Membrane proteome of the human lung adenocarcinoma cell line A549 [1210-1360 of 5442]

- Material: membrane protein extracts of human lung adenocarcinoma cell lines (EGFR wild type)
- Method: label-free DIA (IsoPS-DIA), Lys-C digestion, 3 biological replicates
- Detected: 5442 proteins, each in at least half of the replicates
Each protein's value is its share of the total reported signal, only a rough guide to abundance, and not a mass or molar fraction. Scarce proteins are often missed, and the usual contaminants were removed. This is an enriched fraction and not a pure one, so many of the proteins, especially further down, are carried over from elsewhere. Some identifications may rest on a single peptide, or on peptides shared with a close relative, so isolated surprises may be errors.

{"rank": 1210, "symbol": "NAT10", "protein_name": "RNA cytidine acetyltransferase", "share (ppm)": 94}
{"rank": 1211, "symbol": "RAB24", "protein_name": "Ras-related protein Rab-24", "share (ppm)": 94}
{"rank": 1212, "symbol": "PHGDH", "protein_name": "D-3-phosphoglycerate dehydrogenase", "share (ppm)": 94}
{"rank": 1213, "symbol": "EFTUD2", "protein_name": "116 kDa U5 small nuclear ribonucleoprotein component", "share (ppm)": 94}
{"rank": 1214, "symbol": "ARL5A", "protein_name": "ADP-ribosylation factor-like protein 5A", "share (ppm)": 94}
{"rank": 1215, "symbol": "NDUFS1", "protein_name": "NADH-ubiquinone oxidoreductase 75 kDa subunit, mitochondrial", "share (ppm)": 94}
{"rank": 1216, "symbol": "CASK", "protein_name": "Peripheral plasma membrane protein CASK", "share (ppm)": 93}
{"rank": 1217, "symbol": "CEACAM5", "protein_name": "Cell adhesion molecule CEACAM5", "share (ppm)": 93}
{"rank": 1218, "symbol": "SLIRP", "protein_name": "SRA stem-loop-interacting RNA-binding protein, mitochondrial", "share (ppm)": 93}
{"rank": 1219, "symbol": "SNRNP200", "protein_name": "U5 small nuclear ribonucleoprotein 200 kDa helicase", "share (ppm)": 93}
{"rank": 1220, "symbol": "CUL4B", "protein_name": "Cullin-4B", "share (ppm)": 93}
{"rank": 1221, "symbol": "DECR2", "protein_name": "Peroxisomal 2,4-dienoyl-CoA reductase [(3E)-enoyl-CoA-producing]", "share (ppm)": 93}
{"rank": 1222, "symbol": "SELENOT", "protein_name": "Thioredoxin reductase-like selenoprotein T", "share (ppm)": 92}
{"rank": 1223, "symbol": "ARL13B", "protein_name": "ADP-ribosylation factor-like protein 13B", "share (ppm)": 92}
{"rank": 1224, "symbol": "CAPN5", "protein_name": "Calpain-5", "share (ppm)": 92}
{"rank": 1225, "symbol": "TMEM181", "protein_name": "Transmembrane protein 181", "share (ppm)": 92}
{"rank": 1226, "symbol": "DMAC2L", "protein_name": "ATP synthase subunit s, mitochondrial", "share (ppm)": 92}
{"rank": 1227, "symbol": "ZDHHC3", "protein_name": "Palmitoyltransferase ZDHHC3", "share (ppm)": 92}
{"rank": 1228, "symbol": "TMEM87B", "protein_name": "Transmembrane protein 87B", "share (ppm)": 92}
{"rank": 1229, "symbol": "PEX16", "protein_name": "Peroxisomal membrane protein PEX16", "share (ppm)": 91}
{"rank": 1230, "symbol": "RHOC", "protein_name": "Rho-related GTP-binding protein RhoC", "share (ppm)": 91}
{"rank": 1231, "symbol": "DIPK1A", "protein_name": "Divergent protein kinase domain 1A", "share (ppm)": 91}
{"rank": 1232, "symbol": "SLC2A8", "protein_name": "Solute carrier family 2, facilitated glucose transporter member 8", "share (ppm)": 91}
{"rank": 1233, "symbol": "SMARCA5", "protein_name": "SWI/SNF-related matrix-associated actin-dependent regulator of chromatin subfamily A member 5", "share (ppm)": 91}
{"rank": 1234, "symbol": "GBA1", "protein_name": "Lysosomal acid glucosylceramidase", "share (ppm)": 91}
{"rank": 1235, "symbol": "PARL", "protein_name": "Presenilin-associated rhomboid-like protein, mitochondrial", "share (ppm)": 91}
{"rank": 1236, "symbol": "KHDRBS1", "protein_name": "KH domain-containing, RNA-binding, signal transduction-associated protein 1", "share (ppm)": 91}
{"rank": 1237, "symbol": "TMEM65", "protein_name": "Transmembrane protein 65", "share (ppm)": 91}
{"rank": 1238, "symbol": "TMPO", "protein_name": "Lamina-associated polypeptide 2, isoforms beta/gamma", "share (ppm)": 91}
{"rank": 1239, "symbol": "PYGB", "protein_name": "Glycogen phosphorylase, brain form", "share (ppm)": 91}
{"rank": 1240, "symbol": "ETHE1", "protein_name": "Persulfide dioxygenase ETHE1, mitochondrial", "share (ppm)": 91}
{"rank": 1241, "symbol": "COX5A", "protein_name": "Cytochrome c oxidase subunit 5A, mitochondrial", "share (ppm)": 90}
{"rank": 1242, "symbol": "PTTG1IP", "protein_name": "Pituitary tumor-transforming gene 1 protein-interacting protein", "share (ppm)": 90}
{"rank": 1243, "symbol": "NOC2L", "protein_name": "Nucleolar complex protein 2 homolog", "share (ppm)": 90}
{"rank": 1244, "symbol": "BAIAP2L1", "protein_name": "BAR/IMD domain-containing adapter protein 2-like 1", "share (ppm)": 90}
{"rank": 1245, "symbol": "CMSS1", "protein_name": "Protein CMSS1", "share (ppm)": 90}
{"rank": 1246, "symbol": "ACOT13", "protein_name": "Acyl-coenzyme A thioesterase 13", "share (ppm)": 90}
{"rank": 1247, "symbol": "PTDSS2", "protein_name": "Phosphatidylserine synthase 2", "share (ppm)": 90}
{"rank": 1248, "symbol": "SLC39A7", "protein_name": "Zinc transporter SLC39A7", "share (ppm)": 90}
{"rank": 1249, "symbol": "TRABD", "protein_name": "TraB domain-containing protein", "share (ppm)": 90}
{"rank": 1250, "symbol": "EHD2", "protein_name": "EH domain-containing protein 2", "share (ppm)": 89}
{"rank": 1251, "symbol": "STAT1", "protein_name": "Signal transducer and activator of transcription 1-alpha/beta", "share (ppm)": 89}
{"rank": 1252, "symbol": "PTPRA", "protein_name": "Receptor-type tyrosine-protein phosphatase alpha", "share (ppm)": 89}
{"rank": 1253, "symbol": "SLC35B3", "protein_name": "Adenosine 3'-phospho 5'-phosphosulfate transporter 2", "share (ppm)": 89}
{"rank": 1254, "symbol": "RPS15", "protein_name": "Small ribosomal subunit protein uS19", "share (ppm)": 89}
{"rank": 1255, "symbol": "FAM210A", "protein_name": "Protein FAM210A", "share (ppm)": 89}
{"rank": 1256, "symbol": "ADAR", "protein_name": "Double-stranded RNA-specific adenosine deaminase", "share (ppm)": 89}
{"rank": 1257, "symbol": "SLC35F2", "protein_name": "Solute carrier family 35 member F2", "share (ppm)": 89}
{"rank": 1258, "symbol": "LMNB1", "protein_name": "Lamin-B1", "share (ppm)": 88}
{"rank": 1259, "symbol": "MRPL21", "protein_name": "Large ribosomal subunit protein bL21m", "share (ppm)": 88}
{"rank": 1260, "symbol": "PLOD2", "protein_name": "Procollagen-lysine,2-oxoglutarate 5-dioxygenase 2", "share (ppm)": 88}
{"rank": 1261, "symbol": "LEMD2", "protein_name": "LEM domain-containing protein 2", "share (ppm)": 88}
{"rank": 1262, "symbol": "ROR1", "protein_name": "Inactive tyrosine-protein kinase transmembrane receptor ROR1", "share (ppm)": 88}
{"rank": 1263, "symbol": "ATL1", "protein_name": "Atlastin-1", "share (ppm)": 88}
{"rank": 1264, "symbol": "HSD17B7", "protein_name": "3-keto-steroid reductase/17-beta-hydroxysteroid dehydrogenase 7", "share (ppm)": 88}
{"rank": 1265, "symbol": "ANPEP", "protein_name": "Aminopeptidase N", "share (ppm)": 88}
{"rank": 1266, "symbol": "NDUFA7", "protein_name": "NADH dehydrogenase [ubiquinone] 1 alpha subcomplex subunit 7", "share (ppm)": 88}
{"rank": 1267, "symbol": "TOMM7", "protein_name": "Mitochondrial import receptor subunit TOM7 homolog", "share (ppm)": 88}
{"rank": 1268, "symbol": "RER1", "protein_name": "Protein RER1", "share (ppm)": 88}
{"rank": 1269, "symbol": "POMK", "protein_name": "Protein O-mannose kinase", "share (ppm)": 88}
{"rank": 1270, "symbol": "SCRIB", "protein_name": "Protein scribble homolog", "share (ppm)": 88}
{"rank": 1271, "symbol": "PVR", "protein_name": "Poliovirus receptor", "share (ppm)": 87}
{"rank": 1272, "symbol": "UBAC2", "protein_name": "Ubiquitin-associated domain-containing protein 2", "share (ppm)": 87}
{"rank": 1273, "symbol": "PPP2R1A", "protein_name": "Serine/threonine-protein phosphatase 2A 65 kDa regulatory subunit A alpha isoform", "share (ppm)": 87}
{"rank": 1274, "symbol": "PAM16", "protein_name": "Mitochondrial import inner membrane translocase subunit TIM16", "share (ppm)": 87}
{"rank": 1275, "symbol": "DHX30", "protein_name": "ATP-dependent RNA helicase DHX30", "share (ppm)": 87}
{"rank": 1276, "symbol": "PEX3", "protein_name": "Peroxisomal biogenesis factor 3", "share (ppm)": 87}
{"rank": 1277, "symbol": "TGFBI", "protein_name": "Transforming growth factor-beta-induced protein ig-h3", "share (ppm)": 86}
{"rank": 1278, "symbol": "EPCAM", "protein_name": "Epithelial cell adhesion molecule", "share (ppm)": 86}
{"rank": 1279, "symbol": "SCP2", "protein_name": "Sterol carrier protein 2", "share (ppm)": 86}
{"rank": 1280, "symbol": "VCL", "protein_name": "Vinculin", "share (ppm)": 86}
{"rank": 1281, "symbol": "IDH1", "protein_name": "Isocitrate dehydrogenase [NADP] cytoplasmic", "share (ppm)": 86}
{"rank": 1282, "symbol": "SCPEP1", "protein_name": "Retinoid-inducible serine carboxypeptidase", "share (ppm)": 86}
{"rank": 1283, "symbol": "LAMA5", "protein_name": "Laminin subunit alpha-5", "share (ppm)": 86}
{"rank": 1284, "symbol": "PABPC1", "protein_name": "Polyadenylate-binding protein 1", "share (ppm)": 86}
{"rank": 1285, "symbol": "SEL1L", "protein_name": "Protein sel-1 homolog 1", "share (ppm)": 86}
{"rank": 1286, "symbol": "WDR83OS", "protein_name": "PAT complex subunit Asterix", "share (ppm)": 86}
{"rank": 1287, "symbol": "MTHFD1", "protein_name": "C-1-tetrahydrofolate synthase, cytoplasmic", "share (ppm)": 86}
{"rank": 1288, "symbol": "MCM2", "protein_name": "DNA replication licensing factor MCM2", "share (ppm)": 86}
{"rank": 1289, "symbol": "TMT1B", "protein_name": "Thiol S-methyltransferase TMT1B", "share (ppm)": 86}
{"rank": 1290, "symbol": "PMPCB", "protein_name": "Mitochondrial-processing peptidase subunit beta", "share (ppm)": 85}
{"rank": 1291, "symbol": "EIF3A", "protein_name": "Eukaryotic translation initiation factor 3 subunit A", "share (ppm)": 85}
{"rank": 1292, "symbol": "GALNT13", "protein_name": "Polypeptide N-acetylgalactosaminyltransferase 13", "share (ppm)": 85}
{"rank": 1293, "symbol": "TFAM", "protein_name": "Transcription factor A, mitochondrial", "share (ppm)": 85}
{"rank": 1294, "symbol": "MCUR1", "protein_name": "Mitochondrial calcium uniporter regulator 1", "share (ppm)": 85}
{"rank": 1295, "symbol": "KARS1", "protein_name": "Lysine--tRNA ligase", "share (ppm)": 85}
{"rank": 1296, "symbol": "SYVN1", "protein_name": "E3 ubiquitin-protein ligase synoviolin", "share (ppm)": 85}
{"rank": 1297, "symbol": "F2R", "protein_name": "Proteinase-activated receptor 1", "share (ppm)": 84}
{"rank": 1298, "symbol": "MTIF2", "protein_name": "Translation initiation factor IF-2, mitochondrial", "share (ppm)": 84}
{"rank": 1299, "symbol": "GABARAPL1", "protein_name": "Gamma-aminobutyric acid receptor-associated protein-like 1", "share (ppm)": 84}
{"rank": 1300, "symbol": "HGSNAT", "protein_name": "Heparan-alpha-glucosaminide N-acetyltransferase", "share (ppm)": 84}
{"rank": 1301, "symbol": "NIPSNAP2", "protein_name": "Protein NipSnap homolog 2", "share (ppm)": 84}
{"rank": 1302, "symbol": "ARL5B", "protein_name": "ADP-ribosylation factor-like protein 5B", "share (ppm)": 84}
{"rank": 1303, "symbol": "ERO1A", "protein_name": "ERO1-like protein alpha", "share (ppm)": 84}
{"rank": 1304, "symbol": "MCUB", "protein_name": "Calcium uniporter regulatory subunit MCUb, mitochondrial", "share (ppm)": 84}
{"rank": 1305, "symbol": "TSPAN3", "protein_name": "Tetraspanin-3", "share (ppm)": 84}
{"rank": 1306, "symbol": "ENTPD6", "protein_name": "Ectonucleoside triphosphate diphosphohydrolase 6", "share (ppm)": 84}
{"rank": 1307, "symbol": "GSR", "protein_name": "Glutathione reductase, mitochondrial", "share (ppm)": 84}
{"rank": 1308, "symbol": "ADGRG1", "protein_name": "Adhesion G-protein coupled receptor G1", "share (ppm)": 83}
{"rank": 1309, "symbol": "MCAM", "protein_name": "Cell surface glycoprotein MUC18", "share (ppm)": 83}
{"rank": 1310, "symbol": "DNAJA3", "protein_name": "DnaJ homolog subfamily A member 3, mitochondrial", "share (ppm)": 83}
{"rank": 1311, "symbol": "KIF5B", "protein_name": "Kinesin-1 heavy chain", "share (ppm)": 83}
{"rank": 1312, "symbol": "PRPF6", "protein_name": "Pre-mRNA-processing factor 6", "share (ppm)": 83}
{"rank": 1313, "symbol": "RABL3", "protein_name": "Rab-like protein 3", "share (ppm)": 83}
{"rank": 1314, "symbol": "ACAA1", "protein_name": "3-ketoacyl-CoA thiolase, peroxisomal", "share (ppm)": 83}
{"rank": 1315, "symbol": "VEZT", "protein_name": "Vezatin", "share (ppm)": 83}
{"rank": 1316, "symbol": "CAPNS1", "protein_name": "Calpain small subunit 1", "share (ppm)": 83}
{"rank": 1317, "symbol": "MT-ND1", "protein_name": "NADH-ubiquinone oxidoreductase chain 1", "share (ppm)": 83}
{"rank": 1318, "symbol": "YWHAB", "protein_name": "14-3-3 protein beta/alpha", "share (ppm)": 82}
{"rank": 1319, "symbol": "FKBP11", "protein_name": "Peptidyl-prolyl cis-trans isomerase FKBP11", "share (ppm)": 82}
{"rank": 1320, "symbol": "SLC20A1", "protein_name": "Sodium-dependent phosphate transporter 1", "share (ppm)": 82}
{"rank": 1321, "symbol": "MCCC2", "protein_name": "Methylcrotonoyl-CoA carboxylase beta chain, mitochondrial", "share (ppm)": 82}
{"rank": 1322, "symbol": "LDLR", "protein_name": "Low-density lipoprotein receptor", "share (ppm)": 82}
{"rank": 1323, "symbol": "HDLBP", "protein_name": "Vigilin", "share (ppm)": 82}
{"rank": 1324, "symbol": "GNB4", "protein_name": "Guanine nucleotide-binding protein subunit beta-4", "share (ppm)": 82}
{"rank": 1325, "symbol": "TIMM21", "protein_name": "Mitochondrial import inner membrane translocase subunit Tim21", "share (ppm)": 82}
{"rank": 1326, "symbol": "RFT1", "protein_name": "Man(5)GlcNAc(2)-PP-dolichol translocation protein RFT1", "share (ppm)": 82}
{"rank": 1327, "symbol": "PDE8A", "protein_name": "High affinity cAMP-specific and IBMX-insensitive 3',5'-cyclic phosphodiesterase 8A", "share (ppm)": 82}
{"rank": 1328, "symbol": "CKLF", "protein_name": "Chemokine-like factor", "share (ppm)": 82}
{"rank": 1329, "symbol": "KCNN4", "protein_name": "Intermediate conductance calcium-activated potassium channel protein 4", "share (ppm)": 82}
{"rank": 1330, "symbol": "DHX15", "protein_name": "ATP-dependent RNA helicase DHX15", "share (ppm)": 81}
{"rank": 1331, "symbol": "MRPL2", "protein_name": "Large ribosomal subunit protein uL2m", "share (ppm)": 81}
{"rank": 1332, "symbol": "OCIAD1", "protein_name": "OCIA domain-containing protein 1", "share (ppm)": 81}
{"rank": 1333, "symbol": "LPCAT4", "protein_name": "Lysophospholipid acyltransferase LPCAT4", "share (ppm)": 81}
{"rank": 1334, "symbol": "DEGS1", "protein_name": "Sphingolipid delta(4)-desaturase DES1", "share (ppm)": 81}
{"rank": 1335, "symbol": "UTP20", "protein_name": "Small subunit processome component 20 homolog", "share (ppm)": 81}
{"rank": 1336, "symbol": "TAX1BP1", "protein_name": "Tax1-binding protein 1", "share (ppm)": 81}
{"rank": 1337, "symbol": "YIF1B", "protein_name": "Protein YIF1B", "share (ppm)": 81}
{"rank": 1338, "symbol": "XXYLT1", "protein_name": "Xyloside xylosyltransferase 1", "share (ppm)": 81}
{"rank": 1339, "symbol": "SLC35B1", "protein_name": "Solute carrier family 35 member B1", "share (ppm)": 80}
{"rank": 1340, "symbol": "MUL1", "protein_name": "Mitochondrial ubiquitin ligase activator of NFKB 1", "share (ppm)": 80}
{"rank": 1341, "symbol": "YIF1A", "protein_name": "Protein YIF1A", "share (ppm)": 80}
{"rank": 1342, "symbol": "SUPT16H", "protein_name": "FACT complex subunit SPT16", "share (ppm)": 80}
{"rank": 1343, "symbol": "NOP58", "protein_name": "Nucleolar protein 58", "share (ppm)": 80}
{"rank": 1344, "symbol": "CD320", "protein_name": "CD320 antigen", "share (ppm)": 80}
{"rank": 1345, "symbol": "PALS2", "protein_name": "Protein PALS2", "share (ppm)": 80}
{"rank": 1346, "symbol": "TMEM63B", "protein_name": "Mechanosensitive cation channel TMEM63B", "share (ppm)": 79}
{"rank": 1347, "symbol": "ATP5MK", "protein_name": "ATP synthase F(0) complex subunit k, mitochondrial", "share (ppm)": 79}
{"rank": 1348, "symbol": "PTBP1", "protein_name": "Polypyrimidine tract-binding protein 1", "share (ppm)": 79}
{"rank": 1349, "symbol": "CD164", "protein_name": "Sialomucin core protein 24", "share (ppm)": 79}
{"rank": 1350, "symbol": "ABCF2", "protein_name": "ATP-binding cassette sub-family F member 2", "share (ppm)": 78}
{"rank": 1351, "symbol": "SNRPB/SNRPN", "protein_name": "Small nuclear ribonucleoprotein-associated proteins B and B'", "share (ppm)": 78}
{"rank": 1352, "symbol": "NLN", "protein_name": "Neurolysin, mitochondrial", "share (ppm)": 78}
{"rank": 1353, "symbol": "USP24", "protein_name": "Ubiquitin carboxyl-terminal hydrolase 24", "share (ppm)": 78}
{"rank": 1354, "symbol": "ECI2", "protein_name": "Enoyl-CoA delta isomerase 2", "share (ppm)": 78}
{"rank": 1355, "symbol": "SDR39U1", "protein_name": "Epimerase family protein SDR39U1", "share (ppm)": 78}
{"rank": 1356, "symbol": "ACADS", "protein_name": "Short-chain specific acyl-CoA dehydrogenase, mitochondrial", "share (ppm)": 78}
{"rank": 1357, "symbol": "YWHAQ", "protein_name": "14-3-3 protein theta", "share (ppm)": 78}
{"rank": 1358, "symbol": "EPRS1", "protein_name": "Bifunctional glutamate/proline--tRNA ligase", "share (ppm)": 78}
{"rank": 1359, "symbol": "CD58", "protein_name": "Lymphocyte function-associated antigen 3", "share (ppm)": 78}
{"rank": 1360, "symbol": "SRSF1", "protein_name": "Serine/arginine-rich splicing factor 1", "share (ppm)": 78}